## rpsH – Small ribosomal subunit protein uS8, Akkermansia muciniphila [B2UQM4]

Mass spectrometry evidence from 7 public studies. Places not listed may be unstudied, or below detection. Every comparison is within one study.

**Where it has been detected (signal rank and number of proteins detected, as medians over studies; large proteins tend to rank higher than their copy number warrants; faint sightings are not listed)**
- cultured cells — #79 of 1300 (5 studies, 22 to 390)
- feces (Mus musculus with Bacteroides caecimuris with Akkermansia muciniphila) — #1800 of 3900 (1 study)

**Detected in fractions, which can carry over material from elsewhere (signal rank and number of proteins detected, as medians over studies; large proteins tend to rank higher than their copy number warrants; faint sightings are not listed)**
- cultured cells, extracellular vesicles — #10 of 1200 (1 study)
- cultured cells, EV-free supernatant — #79 of 1000 (1 study)

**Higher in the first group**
- added Akkermansia muciniphila vs Bacteroides caecimuris alone, in control mice — feces of gnotobiotic mice colonized with Bacteroides caecimuris — quantified only in wild type, +Akkermansia (n=6)
- added Akkermansia muciniphila vs Bacteroides caecimuris alone, in Hsp60-deleted mice — feces of gnotobiotic mice colonized with Bacteroides caecimuris — quantified only in Hsp60 deletion, +Akkermansia (n=6)